**Fructose-bisphosphate aldolase (fba) in Neurospora crassa [P53444]**

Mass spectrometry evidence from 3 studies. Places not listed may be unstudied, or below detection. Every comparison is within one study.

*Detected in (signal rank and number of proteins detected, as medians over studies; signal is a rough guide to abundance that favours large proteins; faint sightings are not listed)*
cultured cells	#14 of 3200 (2 studies, 13 to 16)
mycelium	#30 of 3600 (1 study)
conidia	#34 of 3600 (1 study)